# Mus musculus Slc25a25 Mitochondrial adenyl nucleotide antiporter SLC25A25

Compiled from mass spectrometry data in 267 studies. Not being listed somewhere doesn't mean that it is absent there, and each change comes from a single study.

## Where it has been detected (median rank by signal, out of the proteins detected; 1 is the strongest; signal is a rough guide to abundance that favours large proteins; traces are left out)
• intestinal epithelial cells: no. 510 of 7300 (1 study)
• thalamus: no. 780 of 8800 (1 study)
• Purkinje cells: no. 510 of 2600 (1 study)
• nucleus pulposus: no. 750 of 4300 (1 study)
• cerebellum: no. 1300 of 5500 (9 studies, middle half 1200 to 1700)
• IMG microglial cells: no. 1500 of 7300 (1 study)
• brainstem: no. 1400 of 5000 (2 studies, 1100 to 1700)
• spinal cord: no. 1100 of 3300 (5 studies, 600 to 1800)
• hippocampal graft (Homo sapiens with Mus musculus): no. 1800 of 7600 (1 study)
• brain: no. 1600 of 5800 (32 studies, middle half 1300 to 1900)
• dorsal root ganglion: no. 1900 of 7900 (3 studies, 970 to 2200)
• hypothalamus: no. 1500 of 5000 (8 studies, middle half 1300 to 1800)
• hepatocytes: no. 1700 of 6600 (3 studies, 1100 to 2600)
• striatum: no. 1800 of 6100 (6 studies, 1200 to 2000)
• spinal cord neural stem cells: no. 1700 of 5400 (1 study)
• pancreas: no. 2200 of 7400 (2 studies, 1300 to 3000)
• corpus callosum: no. 1800 of 5100 (2 studies, 1600 to 2000)
• primary neurons: no. 2500 of 9200 (1 study)
• NSC-34 cells: no. 2100 of 6300 (1 study)
• dentate gyrus: no. 1800 of 4700 (1 study)
• kidney tubules: no. 2100 of 6100 (2 studies, 2000 to 2200)
• hippocampus: no. 1900 of 4700 (30 studies, middle half 1600 to 2400)
• cortex: no. 2000 of 5400 (2 studies, 2000 to 2100)
• cerebral cortex: no. 2200 of 6500 (10 studies, middle half 1600 to 2600)
• cortical neurons: no. 2100 of 5500 (7 studies, 1500 to 3400)
• prefrontal cortex: no. 2200 of 5600 (4 studies, 1800 to 2800)
• neural stem cells: no. 1900 of 4000 (3 studies, 970 to 4600)
• ventral tegmental area: no. 1700 of 3200 (1 study)
• forebrain excitatory neurons: no. 2000 of 4700 (1 study)
• spinal cord stem cell cultures: no. 2100 of 4900 (1 study)
• hippocampal neurons: no. 2600 of 7300 (2 studies, 2500 to 2800)
• olfactory bulb: no. 1900 of 3600 (3 studies, 1900 to 2100)
• hippocampal CA pyramidal cell layer: no. 1900 of 3800 (1 study)
• cortical astrocytes: no. 2600 of 6500 (1 study)
• colon: no. 3000 of 8800 (1 study)
• pancreatic islets: no. 2800 of 7200 (4 studies, 2400 to 3100)
• retina: no. 2300 of 4800 (7 studies, 950 to 2800)
• sperm: no. 2100 of 4200 (3 studies, 1700 to 2200)
• neural retina: no. 2600 of 6200 (2 studies, 2600 to 2700)
• MIN6 cells: no. 3100 of 8300 (1 study)
• forebrain: no. 3000 of 7600 (1 study)
• liver: no. 2500 of 5400 (54 studies, middle half 2000 to 2900)
• Neuro-2a cells: no. 2900 of 7200 (2 studies, 2700 to 3100)
• astrocytes: no. 2900 of 6800 (2 studies, 2800 to 3100)
• CLU177 cells: no. 2300 of 4100 (1 study)
• mixed forebrain culture: no. 2200 of 3300 (1 study)
• circle of Willis: no. 2400 of 4000 (1 study)
• mini-oocytes: no. 2900 of 6000 (1 study)
• N9 microglia: no. 3000 of 6300 (1 study)
• cortico-hippocampal neurons: no. 2400 of 3800 (1 study)
• cortical neurons (Mus musculus with West Nile virus): no. 2800 of 4800 (1 study)
• subcutaneous adipose tissue: no. 3800 of 8700 (1 study)
• GT1-7 cells: no. 2600 of 4200 (1 study)
• brown adipose tissue: no. 3600 of 7900 (1 study)
• cortical cultures: no. 2800 of 4200 (1 study)
• lung: no. 4300 of 9700 (1 study)
• brain endothelial cells: no. 3200 of 5500 (3 studies, 2200 to 3300)
• visceral adipose tissue: no. 4100 of 8700 (1 study)
• cortical cultures (Mus musculus with Human alphaherpesvirus 1): no. 2800 of 4100 (1 study)
• preosteoclasts: no. 3300 of 5600 (1 study)
• cultured hippocampal neurons: no. 2900 of 4400 (1 study)
• kidney: no. 3500 of 6000 (9 studies, middle half 2400 to 3900)
• skeletal muscle: no. 3600 of 6200 (2 studies, 1300 to 5900)
• colon epithelium (Mus musculus with Citrobacter rodentium): no. 3700 of 6300 (1 study)
• sciatic nerve: no. 3900 of 7000 (3 studies, 3300 to 4400)
• small intestine epithelium: no. 3400 of 4900 (1 study)
• spermatocytes: no. 4100 of 7000 (1 study)
• lung fibroblasts: no. 4200 of 7100 (1 study)
• cultured microglia: no. 4400 of 7000 (1 study)
• spinal cord macrophages: no. 4800 of 8400 (1 study)
• BV-2 cells: no. 4100 of 6200 (3 studies, 3700 to 4200)
• microglia: no. 4600 of 7400 (3 studies, 3300 to 5400)
• CD4+ T cells: no. 4600 of 7100 (1 study)
• glomeruli: no. 5500 of 9700 (1 study)
• colon epithelial cells: no. 4600 of 6800 (3 studies, 2800 to 5100)
• round spermatids: no. 4800 of 7000 (1 study)
• gonadal white adipocytes: no. 5000 of 7600 (1 study)
• anterior presomitic mesoderm: no. 5300 of 7800 (1 study)
• testis: no. 6100 of 8900 (2 studies, 4800 to 7300)

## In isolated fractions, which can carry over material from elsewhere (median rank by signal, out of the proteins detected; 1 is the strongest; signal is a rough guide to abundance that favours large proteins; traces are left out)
• hippocampus, autophagic vesicles: no. 170 of 1800 (1 study)
• brain, mitochondria: no. 420 of 2500 (2 studies, 380 to 470)
• striatum, synaptosomes: no. 860 of 7800 (1 study)
• brain and spinal cord, myelin: no. 660 of 4400 (1 study)
• striatum, synaptic membranes: no. 570 of 3000 (1 study)
• spinal cord, insoluble fraction: no. 680 of 3800 (1 study)
• brain, synaptic vesicles: no. 650 of 3100 (1 study)
• brain, membranes: no. 820 of 4300 (2 studies, 730 to 910)
• prefrontal cortex, synaptic membranes: no. 770 of 3100 (1 study)
• synaptosomes: no. 800 of 3000 (1 study)
• cerebellum, synaptic membranes: no. 830 of 3000 (1 study)
• retina, membranes: no. 980 of 4200 (1 study)
• cerebral cortex, synaptoneurosomes: no. 1500 of 8600 (1 study)
• inferior colliculus, synaptosome-enriched P2 fraction: no. 1100 of 4700 (1 study)
• hippocampus, synaptosomes: no. 1400 of 6400 (2 studies, 1300 to 1400)
• cerebral cortex, synaptosomes: no. 1400 of 6400 (2 studies, 1200 to 1500)
• liver, cytoplasm: no. 1800 of 6600 (1 study)
• bone marrow, membranes: no. 2400 of 8500 (1 study)

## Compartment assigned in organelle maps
• mitochondrion: E14TG2a cells

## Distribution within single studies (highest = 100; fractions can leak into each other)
• brain 100, liver 37, kidney 28
• kidney 100, lung 30
• brain 100, liver 50, kidney 48
• brain 100, stomach 17, gonadal adipose tissue 13, large intestine 13
• dorsal spinal cord 100, dorsal root ganglion 41, sciatic nerve 13, paw skin 6
• cerebellum 100, tectum 99, striatum 58, olfactory bulb 49, down to hippocampus 40
• fractions of 4T1 cells: blebbisomes 100, motile vesicles 53, 2800 g pellet 41, large extracellular vesicles 8

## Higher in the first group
• primary B cells from mouse lymph nodes | MYCi361 vs untreated, both activated | 3-fold (n=3)
• brain of C57BL/6J mice | 4 weeks vs 1 week of age | 2.2-fold (n=9)
• primary CD4+ T cells from mice transduced with an empty vector | CD3/CD28 activation for 24 h vs non-stimulated, empty vector | 2-fold (n=4)
• primary CD4+ T cells from mice transduced with an empty vector | CD3/CD28 activation for 48 h vs non-stimulated, empty vector | 2.4-fold (n=4)
• CD8+ T cells from wild-type mice | CD3/CD28 stimulation for 48 h vs not stimulated, Foxk1 knockout | 2.4-fold (n=4)
• mouse embryonic fibroblasts and early iPSC colonies during reprogramming with Yamanaka factors | day 3 vs day 0 of reprogramming, CYLD-deficient | 1.8-fold (n=3)
• immortalized adult-derived mouse microglial (IMG) cells | LPS (24 h) vs untreated, in wild type cells | 1.7-fold (n=3)
• immortalized adult-derived mouse microglial (IMG) cells | LPS (24 h) vs untreated, in Kdm5b knockout cells | 1.7-fold (n=3)
• kidney of C57BL/6J mice | 4 weeks vs 1 week of age | 1.8-fold (n=10)
• kidney of male mice | ischemia-reperfusion injury vs sham, both on control diet | 1.5-fold (n=3)
• kidney of male mice | ischemia-reperfusion injury vs sham, both on methionine-deprived diet | 1.7-fold (n=3)
• liver of mice | liver-specific Lonp1 knockout vs wild type | 2.5-fold (n=3)
• cytoplasmic fraction of livers from 3-month-old C57BL/6 mice | p62 T352A knock-in vs p62 wild type, both with hepatocyte Atg7 knockout | 4.6-fold
• liver of mice | long-acting glucagon analogue vs vehicle, chow diet | 4-fold (n=4)
• mouse embryonic fibroblast (MEF) cells | osmotic stress (sucrose 450 mosm/L, 24 h) vs control medium, both mock transfected | 1.9-fold (n=5)
• YFP-high sorted Purkinje neurons of mice | Mfn2 knockout vs control, at 8 weeks | 2-fold (n=3)
• sorted male germ cells from mouse testis | round spermatids vs late diplotene spermatocytes | 1.9-fold (n=3)
• sciatic nerve of 4-week-old female mice | spared nerve injury vs sham surgery, 7 days after | 1.5-fold (n=6)
• sciatic nerve of 12-week-old male mice | spared nerve injury vs sham surgery, 7 days after | 1.8-fold (n=6)
• sciatic nerve of 4-week-old male mice | spared nerve injury vs sham surgery, 7 days after | 1.7-fold (n=6)
• sorted male germ cells from mouse testis | zygotene vs leptotene spermatocytes | 2.7-fold (n=3)

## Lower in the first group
• B cells purified from lymph nodes of adult C57BL/6 mice | anti-IgM (40 h) vs naive | 2.1-fold (n=3)
• mitochondria isolated from liver of adult C3H/HeJ mice | DEN-induced tumor vs saline-treated liver | 2.3-fold (n=8)
• mitochondria isolated from liver of adult C3H/HeJ mice | DEN-induced tumor vs nontumor tissue of DEN-treated mice | 3.3-fold (n=9)
• liver of male C57BL/6 mice | CCl4 vs olive oil control | 1.4-fold (n=3)
• livers of adult female mice after 24 h fasting | hepatocyte Tsc1 knockout with RagA GTP vs wild type | 1.7-fold (n=4)
• liver of mice | advanced NASH (fibrotic) vs normal | 1.8-fold (n=8)
• cytoplasmic fraction of livers from 3-month-old C57BL/6 mice | hepatocyte-specific Atg7 knockout vs control | 4.6-fold
• cytoplasmic fraction of livers from 3-month-old C57BL/6 mice | hepatocyte Atg7 knockout with p62 S351A vs control | 2.9-fold
• allograft tumors of mouse melanoma cells grown in C57BL/6 mice | Ndufs4 knockout vs non-targeting control | 1.3-fold (n=4)
• sorted male germ cells from mouse testis | early pachytene vs zygotene spermatocytes | 2.6-fold (n=3)

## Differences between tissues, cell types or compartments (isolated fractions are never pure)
• extracellular vesicles from mouse 4T1 breast cancer cells | MoVes vs small EVs | quantified only in MoVes (n=3)
• extracellular vesicles from mouse 4T1 breast cancer cells | MoVes vs large EVs | 5.3-fold higher (n=3)
• Mus musculus | isolated brain endothelial cells vs full brain tissue | 3-fold lower (n=4)
• Mus musculus synaptic membranes | cerebellum vs hippocampus, males | 1.5-fold higher (n=4)
• Mus musculus | cerebellum vs frontal cortex | 2.2-fold higher (n=8)
• Mus musculus | dorsal spinal cord vs dorsal root ganglia | 2.4-fold higher (n=6)
• Mus musculus | kidney vs brain | 3.6-fold lower (n=2)
• Mus musculus | kidney vs brain | 2.1-fold lower (n=2)
• hepatocytes sorted by CD73 and E-cadherin from mouse liver | lobule layer 8 vs lobule layer 1 | 1.5-fold higher (n=5)
• Mus musculus | liver vs brain | 2.7-fold lower (n=2)
• Mus musculus | liver vs brain | 2-fold lower (n=2)
• Mus musculus | lung vs kidney | 3.6-fold lower (n=3)
• Mus musculus nuclear extract | lung vs liver, ZT7 | 1.8-fold lower (n=3)
• mouse neural stem cells | nucleus vs whole cell input | 1.6-fold lower (n=4)
• Mus musculus | outer nuclear layer vs photoreceptor segments, in control mice | 5.2-fold lower (n=6)